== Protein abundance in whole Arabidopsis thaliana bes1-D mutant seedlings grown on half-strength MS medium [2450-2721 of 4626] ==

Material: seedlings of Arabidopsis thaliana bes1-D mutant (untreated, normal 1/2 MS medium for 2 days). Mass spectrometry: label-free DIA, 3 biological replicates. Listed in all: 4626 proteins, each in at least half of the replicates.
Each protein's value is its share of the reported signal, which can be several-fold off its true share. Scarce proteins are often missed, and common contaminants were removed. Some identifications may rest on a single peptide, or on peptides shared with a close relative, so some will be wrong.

gene name	protein id	protein name	amount (ppm)	found in
At1g02335	Q9FZ27	Germin-like protein subfamily 2 member 2	14	3/3
At1g63610	AT1G63610	Uncharacterized protein	13	3/3
At1g70570	AT1G70570	Anthranilate phosphoribosyltransferase	13	3/3
AT3G53030.1	AT3G53030.1		13	3/3
At2g01190	AT2G01190	AT2G01190 protein	13	3/3
ENO3	Q9ZW34	Cytosolic enolase 3	13	3/3
ABCB21	Q9M1Q9	ABC transporter B family member 21	13	2/3
VIP3	Q9SZQ5	WD repeat-containing protein VIP3	13	3/3
At4g10730	AT4G10730	Uncharacterized protein AT4g10730	13	2/3
TMN2	Q940S0	Transmembrane 9 superfamily member 2	13	3/3
MCCA	Q42523	Methylcrotonoyl-CoA carboxylase subunit alpha, mitochondrial	13	3/3
CGR2	Q9M2Y6	Probable pectin methylesterase CGR2	13	3/3
At1g53430	C0LGG8	Probable LRR receptor-like serine/threonine-protein kinase At1g53430	13	3/3
TFCB	Q67Z52	Tubulin-folding cofactor B	13	3/3
FTSH3	Q84WU8	ATP-dependent zinc metalloprotease FTSH 3, mitochondrial	13	3/3
MSSP2	Q8LPQ8	Monosaccharide-sensing protein 2	13	3/3
CDI	Q9XIP8	Protein CDI	13	3/3
At1g24050	AT1G24050	At1g24050/T23E23_11	13	3/3
LUT2	Q38932	Lycopene epsilon cyclase, chloroplastic	13	3/3
At1g53760	AT1G53760	(thale cress) hypothetical protein	13	3/3
At1g49740	AT1G49740	(thale cress) hypothetical protein	13	3/3
PAL3	P45725	Phenylalanine ammonia-lyase 3	13	3/3
TOPP1	P30366	Serine/threonine-protein phosphatase PP1 isozyme 1	13	3/3
CSP1	O65639	Cold shock protein 1	13	3/3
PAPP5	Q84XU2	Serine/threonine-protein phosphatase 5	13	3/3
BRN1	Q8LFS6	RNA-binding protein BRN1	13	3/3
ASA1	P32068	Anthranilate synthase alpha subunit 1, chloroplastic	13	3/3
At2g20920	AT2G20920	(thale cress) hypothetical protein	13	2/3
CBP20	Q9XFD1	Nuclear cap-binding protein subunit 2	13	2/3
AT4G00860.1	AT4G00860.1		13	3/3
GSTU7	Q9ZW24	Glutathione S-transferase U7	13	3/3
At4g15545	Q93W28	Uncharacterized protein At4g15545	13	2/3
At5g55610	AT5G55610	Isopentenyl-diphosphate delta-isomerase	13	3/3
TMK4	Q9LK43	Receptor-like kinase TMK4	13	3/3
U2AF35A	Q9S709	Splicing factor U2af small subunit A	13	3/3
HAT	Q9M2N5	Zinc finger BED domain-containing protein DAYSLEEPER	13	3/3
SEC6	Q94AI6	Exocyst complex component SEC6	13	3/3
At5g04830	AT5G04830	(thale cress) hypothetical protein	13	3/3
At3g26380	AT3G26380	Alpha-galactosidase	13	3/3
SUS1	P49040	Sucrose synthase 1	13	3/3
At4g38225	AT4G38225	Glycerol kinase	13	2/3
AT1G65540.1	AT1G65540.1		13	3/3
At2g37500	Q9ZUR7	Arginine biosynthesis bifunctional protein ArgJ, chloroplastic	13	3/3
ABH1	Q9SIU2	Nuclear cap-binding protein subunit 1	13	3/3
RAE1	Q38942	Protein RAE1	13	3/3
At3g28270	Q9LHD9	UPF0496 protein At3g28270	13	2/3
PER23	O80912	Peroxidase 23	13	3/3
FKBP15-2	Q38936	Peptidyl-prolyl cis-trans isomerase FKBP15-2	13	3/3
At1g80030	AT1G80030	AT1G80030 protein	13	3/3
HCC1	Q8VYP0	Protein SCO1 homolog 1, mitochondrial	13	3/3
AT5G43400.1	AT5G43400.1		13	3/3
At1g18660	AT1G18660	(thale cress) hypothetical protein	13	3/3
At1g78140	Q8LBV4	Uncharacterized methyltransferase At1g78140, chloroplastic	13	3/3
PBL27	Q1PDV6	Serine/threonine-protein kinase PBL27	13	3/3
SEC10a	X5JA13	Exocyst complex component SEC10a	13	3/3
ZW10	O48626	Centromere/kinetochore protein zw10 homolog	13	3/3
AT4G12320.1	AT4G12320.1		13	3/3
HEXO1	A7WM73	Beta-hexosaminidase 1	13	3/3
SBT1.8	Q9ZUF6	Subtilisin-like protease SBT1.8	13	3/3
At5g14790	AT5G14790	TOG domain-containing protein	13	3/3
NUDT26	Q9CAF2	Nudix hydrolase 26, chloroplastic	13	3/3
PRS5	O64888	Ribose-phosphate pyrophosphokinase 5, chloroplastic	13	3/3
rpl22	P56795	Large ribosomal subunit protein uL22c	13	3/3
MEMB11	Q9SJL6	Membrin-11	13	2/3
At3g49470	Q94JX9	Nascent polypeptide-associated complex subunit alpha-like protein 2	13	3/3
At4g39150	AT4G39150	AT4g39150/T22F8_50	13	3/3
KIN5D	Q9LZU5	Kinesin-like protein KIN-5D	13	3/3
COG2	F4JRR1	Conserved oligomeric Golgi complex subunit 2	13	3/3
IF3-4	Q94B52	Translation initiation factor IF3-4, chloroplastic	13	3/3
SCPL27	Q9SFB5	Serine carboxypeptidase-like 27	13	3/3
SCPL50	Q9M9Q6	Serine carboxypeptidase-like 50	13	3/3
MSI1	O22467	Histone-binding protein MSI1	13	3/3
At1g09040	AT1G09040	Arginine-glutamic acid dipeptide repeat protein	13	3/3
GAMMACAL1	Q9FMV1	Gamma carbonic anhydrase-like 1, mitochondrial	13	2/3
AT3G52660.1	AT3G52660.1		13	3/3
At2g27730	Q9ZUX4	Uncharacterized protein At2g27730, mitochondrial	13	3/3
At1g02080	AT1G02080	Uncharacterized protein At1g02080	13	3/3
At2g47250	O22899	Probable pre-mRNA-splicing factor ATP-dependent RNA helicase DEAH3	13	3/3
At1g07040	Q9LMJ7	2-oxoadipate dioxygenase/decarboxylase, chloroplastic	13	3/3
GNAT8	Q9ZV06	GCN5-related N-acetyltransferase 8	13	3/3
At4g36530	AT4G36530	AT4G36530 protein	13	3/3
STR10	Q9SR92	Rhodanese-like domain-containing protein 10	13	2/3
At4g21110	AT4G21110	AT4g21110/F7J7_50	13	3/3
At1g61730	Q9SYA9	Probable transcription factor At1g61730	13	3/3
UKL3	Q8VYB2	Uridine kinase-like protein 3	13	3/3
SYT5	Q8L706	Synaptotagmin-5	13	3/3
DHAPRD	Q9SCX9	Glycerol-3-phosphate dehydrogenase [NAD(+)] 1, chloroplastic	12	3/3
GPAT8	Q5XF03	Probable glycerol-3-phosphate acyltransferase 8	12	3/3
CRA1	P15455	12S seed storage protein CRA1	12	2/3
RE	B9DFK5	Protein RETICULATA, chloroplastic	12	3/3
ECHIA	Q6NL24	Probable enoyl-CoA hydratase 1, peroxisomal	12	3/3
UGT73B1	Q8VZE9	UDP-glycosyltransferase 73B1	12	3/3
At2g25280	AT2G25280	Protein MEMO1	12	3/3
RHM2	Q9LPG6	Trifunctional UDP-glucose 4,6-dehydratase/UDP-4-keto-6-deoxy-D-glucose 3,5-epimerase/UDP-4-keto-L-rhamnose-reductase RHM2	12	3/3
PUB1	Q9LF41	Probable ubiquitin conjugation factor E4	12	3/3
At1g72880	AT1G72880	AT1G72880 protein	12	3/3
At1g77550	AT1G77550	At1g77550	12	3/3
CCB1	Q9LSE4	Protein COFACTOR ASSEMBLY OF COMPLEX C SUBUNIT B CCB1, chloroplastic	12	2/3
AHB1	O24520	Anaerobic nitrite reductase AHB1	12	3/3
SPT16	O82491	FACT complex subunit SPT16	12	3/3
BGAL9	Q9SCV3	Beta-galactosidase 9	12	3/3
ATP1	Q9LU63	Probable pterin-4-alpha-carbinolamine dehydratase, chloroplastic	12	3/3
PME3	O49006	Pectinesterase/pectinesterase inhibitor 3	12	3/3
At1g32520	AT1G32520	Uncharacterized protein At1g32520	12	3/3
OST48	Q944K2	Dolichyl-diphosphooligosaccharide--protein glycosyltransferase 48 kDa subunit	12	3/3
AT5G63620.1	AT5G63620.1		12	3/3
MEBL	Q8LPT3	Membrane protein of ER body-like protein	12	3/3
At1g76810	AT1G76810	Translation initiation factor IF-2 like protein	12	3/3
AATP1	Q39002	ADP,ATP carrier protein 1, chloroplastic	12	3/3
CIP7	O80386	COP1-interacting protein 7	12	3/3
VHA-d1	Q9LJI5	V-type proton ATPase subunit d1	12	3/3
At4g24350	AT4G24350	Phosphorylase superfamily protein	12	3/3
ENT1	Q8VXY7	Equilibrative nucleotide transporter 1	12	3/3
PIN1	Q9SL42	Peptidyl-prolyl cis-trans isomerase Pin1	12	3/3
At2g02050	Q9SKC9	NADH dehydrogenase [ubiquinone] 1 beta subcomplex subunit 7	12	3/3
At1g54290	Q94JV4	Protein translation factor SUI1 homolog 2	12	3/3
GLO3	Q24JJ8	Peroxisomal (S)-2-hydroxyacid oxidase GLO3	12	3/3
FPS2	Q43315	Farnesyl pyrophosphate synthase 2	12	3/3
HSP90-2	P55737	Heat shock protein 90-2	12	3/3
AOC3	Q9LS01	Allene oxide cyclase 3, chloroplastic	12	2/3
At5g18230	AT5G18230	Uncharacterized protein At5g18230	12	3/3
At5g16730	Q9LFE4	WEB family protein At5g16730, chloroplastic	12	3/3
THA2	Q9FPH3	Probable low-specificity L-threonine aldolase 2	12	2/3
CXE12	Q9SMN0	Probable carboxylesterase 12	12	3/3
GPX3	O22850	Probable glutathione peroxidase 3, mitochondrial	12	3/3
GAUT10	Q9SKT6	Probable galacturonosyltransferase 10	12	3/3
HOP1	Q9LNB6	Hsp70-Hsp90 organizing protein 1	12	3/3
SEC3A	Q9SX85	Exocyst complex component SEC3A	12	2/3
TOC34	Q38906	Translocase of chloroplast 34, chloroplastic	12	3/3
At1g76010	AT1G76010	Uncharacterized protein At1g76010	12	2/3
At5g21060	AT5G21060	Homoserine dehydrogenase	12	3/3
NADK2	Q9C5W3	NAD kinase 2, chloroplastic	12	3/3
RPS25B	Q9SIK2	Small ribosomal subunit protein eS25y	12	3/3
At3g05150	Q0WQ63	Sugar transporter ERD6-like 8	12	3/3
SSU3	Q9LYT7	3-isopropylmalate dehydratase small subunit 3	12	3/3
CJD1	Q93WG3	Protein CHLOROPLAST J-LIKE DOMAIN 1, chloroplastic	12	3/3
At4g30600	AT4G30600	AT4g30600/F17I23_60	12	3/3
At3g17770	AT3G17770	At3g17770	12	3/3
EGY1	Q949Y5	Probable zinc metalloprotease EGY1, chloroplastic	12	3/3
AT1G67890.1	AT1G67890.1		12	3/3
VCL1	Q93VQ0	Protein VACUOLELESS1	12	2/3
At5g58110	AT5G58110	AT5g58110/k21l19_90	12	3/3
RPL18	Q9SX68	Large ribosomal subunit protein uL18c	12	3/3
At1g71810	Q94BU1	Uncharacterized aarF domain-containing protein kinase At1g71810, chloroplastic	12	3/3
CCB2	Q9FJ81	Protein COFACTOR ASSEMBLY OF COMPLEX C SUBUNIT B CCB2, chloroplastic	12	3/3
PER17	Q9SJZ2	Peroxidase 17	12	3/3
SH3P2	Q8VWF1	SH3 domain-containing protein 2	12	3/3
VHA-a3	Q8W4S4	V-type proton ATPase subunit a3	12	3/3
CuAOgamma1	Q8H1H9	Amine oxidase [copper-containing] gamma 1	12	3/3
PDR2	Q9LT02	Probable manganese-transporting ATPase PDR2	12	3/3
CSD2	O78310	Superoxide dismutase [Cu-Zn] 2, chloroplastic	12	3/3
NUP50A	Q9C829	Nuclear pore complex protein NUP50A	12	3/3
CSN6B	Q8W1P0	COP9 signalosome complex subunit 6b	12	3/3
KNAT4	P48001	Homeobox protein knotted-1-like 4	12	3/3
At4g31340	AT4G31340	Uncharacterized protein At4g31340	12	3/3
B''BETA	Q5QIT3	Serine/threonine protein phosphatase 2A regulatory subunit B''beta	12	3/3
CRRSP55	Q9LV60	Cysteine-rich repeat secretory protein 55	12	3/3
At4g34920	AT4G34920	Phosphatidylinositol-specific phospholipase C X domain-containing protein	12	3/3
NSP4	O04316	Thiohydroximate-O-sulfate sulfur/sulfate-lyase (nitrile-forming) NSP4	12	3/3
SBT4.12	Q8L7D2	Subtilisin-like protease SBT4.12	12	3/3
At1g30470	AT1G30470	SIT4 phosphatase-associated family protein	12	3/3
At5g03430	AT5G03430	FAD synthase	12	3/3
CuAOalpha2	F4IAX0	Amine oxidase [copper-containing] alpha 2, peroxisomal	12	3/3
PGPS1	O80952	CDP-diacylglycerol--glycerol-3-phosphate 3-phosphatidyltransferase 1, chloroplastic/mitochondrial	12	2/3
XTH17	O80803	Probable xyloglucan endotransglucosylase/hydrolase protein 17	12	3/3
AT3G50590.1	AT3G50590.1		12	3/3
AT1G27540.1	AT1G27540.1		12	2/3
At4g31490	Q9SV20	Coatomer subunit beta-2	12	2/3
CCS1	Q9XIA4	Cytochrome c biogenesis protein CCS1, chloroplastic	12	2/3
At1g76140	AT1G76140	Prolyl endopeptidase	12	3/3
AT1G19140.1	AT1G19140.1		12	3/3
AT3G05090.1	AT3G05090.1		12	3/3
At2g20330	AT2G20330	At2g20330/F11A3.12	12	3/3
At5g46070	AT5G46070	Uncharacterized protein At5g46070	12	3/3
SH3P3	Q8L7W0	SH3 domain-containing protein 3	12	3/3
PVA43	Q8LPQ7	Vesicle-associated protein 4-3	12	2/3
At3g17940	AT3G17940	Aldose 1-epimerase	12	3/3
BPG2	Q8W4I6	GTP-binding protein BRASSINAZOLE INSENSITIVE PALE GREEN 2, chloroplastic	12	3/3
AK1	Q9LYU8	Aspartokinase 1, chloroplastic	12	3/3
AGAL1	Q9FT97	Alpha-galactosidase 1	12	3/3
SH3P1	Q9C865	SH3 domain-containing protein 1	12	3/3
At1g59960	AT1G59960	NADP-dependent oxidoreductase domain-containing protein	12	3/3
At1g18060	AT1G18060	Uncharacterized protein	12	3/3
ABCG32	O81016	ABC transporter G family member 32	12	3/3
MES9	O23171	Methylesterase 9	12	3/3
PMD1	Q9LXR8	Peroxisomal and mitochondrial division factor 1	11	2/3
At5g59140	AT5G59140	Elongin-C	11	3/3
MIC60	Q9ASV5	MICOS complex subunit MIC60, mitochondrial	11	3/3
At2g20050/At2g20040	Q9SL76	Protein phosphatase 2C and cyclic nucleotide-binding/kinase domain-containing protein	11	3/3
At1g23180	AT1G23180	ARM repeat superfamily protein	11	3/3
ATR2	Q9SUM3	NADPH--cytochrome P450 reductase 2	11	3/3
MPK15	Q9C9U4	Mitogen-activated protein kinase 15	11	3/3
PRXIID	O22711	Peroxiredoxin-2D	11	3/3
LRX5	Q9SN46	Leucine-rich repeat extensin-like protein 5	11	3/3
AT3G24200.1	AT3G24200.1		11	3/3
At1g20760	AT1G20760	Uncharacterized protein At1g20760	11	3/3
PYG7	B9DHG0	Tetratricopeptide repeat domain-containing protein PYG7, chloroplastic	11	3/3
At4g28706	AT4G28706	PfkB-like carbohydrate kinase family protein	11	3/3
RABA1C	Q9FK68	Ras-related protein RABA1c	11	3/3
SCPL42	Q9FH05	Serine carboxypeptidase-like 42	11	3/3
CRR42	F4K6X0	Protein CHLORORESPIRATORY REDUCTION 42, chloroplastic	11	3/3
PA200	F4JC97	Proteasome activator subunit 4	11	3/3
KTI12	Q9LMH0	Protein KTI12 homolog	11	3/3
AHP3	Q9SAZ5	Histidine-containing phosphotransfer protein 3	11	3/3
SCPL20	Q8L7B2	Serine carboxypeptidase-like 20	11	3/3
FHY	Q84MD8	Bifunctional riboflavin kinase/FMN phosphatase	11	3/3
PER70	Q9FMI7	Peroxidase 70	11	3/3
VPS53	Q0WQF4	Vacuolar protein sorting-associated protein 53 A	11	3/3
At2g37240	Q9ZUU2	Thioredoxin-like protein AAED1, chloroplastic	11	3/3
PRFB1	Q9LVY0	Peptide chain release factor PrfB1, chloroplastic	11	3/3
At4g13720	Q8L968	Inosine triphosphate pyrophosphatase	11	3/3
At4g00560	AT4G00560	NAD(P)-binding Rossmann-fold superfamily protein	11	3/3
CXE4	Q9FX93	Probable carboxylesterase 4, mitochondrial	11	3/3
At2g33590	AT2G33590	CRL1	11	3/3
SSL4	Q9SD07	Protein STRICTOSIDINE SYNTHASE-LIKE 4	11	2/3
PNG1	Q9FGY9	Peptide-N(4)-(N-acetyl-beta-glucosaminyl)asparagine amidase	11	3/3
FTSH9	Q9FIM2	ATP-dependent zinc metalloprotease FTSH 9, chloroplastic	11	3/3
RLT3	F4JRF5	Homeobox-DDT domain protein RLT3	11	3/3
At4g39510	AT4G39510	(thale cress) hypothetical protein	11	3/3
At1g26460	Q9FZD1	Pentatricopeptide repeat-containing protein At1g26460, mitochondrial	11	3/3
IGMT4	Q9LPU8	Indole glucosinolate O-methyltransferase 4	11	3/3
At2g41380	AT2G41380	(thale cress) hypothetical protein	11	3/3
At4g10280	AT4G10280	(thale cress) hypothetical protein	11	2/3
At3g18940	AT3G18940	Uncharacterized protein At3g18940	11	3/3
ABCC1	Q9C8G9	ABC transporter C family member 1	11	3/3
At5g40450	AT5G40450	Uncharacterized protein At5g40450	11	3/3
CLPD	P42762	Chaperone protein ClpD, chloroplastic	11	3/3
At1g62600	Q94BV5	Flavin-containing monooxygenase FMO GS-OX-like 4	11	2/3
RSZ22	O81126	Serine/arginine-rich splicing factor RSZ22	11	3/3
CBF5	Q9LD90	H/ACA ribonucleoprotein complex subunit 4	11	3/3
PER72	Q9FJZ9	Peroxidase 72	11	3/3
AT4G30720.1	AT4G30720.1		11	3/3
WIN2	Q8RXV3	Probable protein phosphatase 2C 59	11	3/3
At5g67630	AT5G67630	RuvB-like helicase	11	3/3
PIMT1	Q42539	Protein-L-isoaspartate O-methyltransferase 1	11	3/3
MAP2B	Q56Y85	Methionine aminopeptidase 2B	11	3/3
U2AF65B	Q8L716	Splicing factor U2af large subunit B	11	3/3
PME44	Q9SMY7	Probable pectinesterase/pectinesterase inhibitor 44	11	3/3
PFD5	P57742	Prefoldin subunit 5	11	3/3
RABA4A	Q9FJN8	Ras-related protein RABA4a	11	3/3
UGT85A1	Q9SK82	UDP-glycosyltransferase 85A1	11	3/3
At2g14285	AT2G14285	Sm protein F	11	3/3
PDF2.2	Q39182	Defensin-like protein 2	11	3/3
UREG	O64700	Urease accessory protein G	11	3/3
At3g07300	AT3G07300	Translation initiation factor eIF2B subunit beta	11	3/3
RPS26C	Q9LYK9	Small ribosomal subunit protein eS26x	11	3/3
RPL19A	Q9SRX2	Large ribosomal subunit protein eL19x	11	3/3
At2g43630	AT2G43630	Nucleusenvelope protein	11	3/3
At1g66680	AT1G66680	AR401	11	3/3
RAD52-2	Q9FIJ4	DNA repair RAD52-like protein 2, chloroplastic	11	3/3
At5g02940	Q8VZM7	Putative ion channel POLLUX-like 1	11	3/3
At1g48610	Q94AD1	Putative DNA-binding protein At1g48610	11	3/3
CRYD	Q84KJ5	Cryptochrome DASH, chloroplastic/mitochondrial	11	2/3
At5g67290	AT5G67290	Uncharacterized protein At5g67290	11	2/3
MORF1	O49429	Multiple organellar RNA editing factor 1, mitochondrial	11	3/3
HMGCL	O81027	Hydroxymethylglutaryl-CoA lyase, mitochondrial	11	3/3
At1g73170	AT1G73170	P-loop containing nucleoside triphosphate hydrolases superfamily protein	11	3/3
SNX1	Q9FG38	Sorting nexin 1	11	3/3
ERDJ3B	Q9LZK5	DnaJ protein ERDJ3B	11	3/3
AXR1	P42744	NEDD8-activating enzyme E1 regulatory subunit AXR1	11	3/3
RPN1B	Q6XJG8	26S proteasome non-ATPase regulatory subunit 2 homolog B	11	3/3
IQD2	Q93ZH7	Protein IQ-DOMAIN 2	11	3/3
GUN4	Q9LX31	Tetrapyrrole-binding protein, chloroplastic	11	3/3
At3g27050	AT3G27050	AT3g27050/MOJ10_14	11	3/3
FACE1	Q8RX88	CAAX prenyl protease 1 homolog	11	2/3
At1g60995	Q8GWG6	Membralin-like protein At1g60995	11	2/3
GEBPL	Q9SB42	GLABROUS1 enhancer-binding protein-like	11	3/3
PVA21	Q9LVU1	Vesicle-associated protein 2-1	11	3/3
At5g39590	AT5G39590	(thale cress) hypothetical protein	11	3/3
DRP3A	Q8S944	Dynamin-related protein 3A	11	3/3
At5g16810	AT5G16810	Protein kinase domain-containing protein	11	3/3
At2g36580	AT2G36580	Pyruvate kinase	11	3/3